Oryctolagus cuniculus Small ribosomal subunit protein uS7 (RPS5) [G1TFM5]

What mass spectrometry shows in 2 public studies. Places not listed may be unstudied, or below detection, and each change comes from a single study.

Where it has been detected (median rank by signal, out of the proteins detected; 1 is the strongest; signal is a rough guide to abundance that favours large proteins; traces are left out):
liver  #560 of 1100 (1 study)
liver (Oryctolagus cuniculus with Rabbit haemorrhagic disease virus)  #590 of 1200 (1 study)
heart left ventricle  #1100 of 4300 (1 study)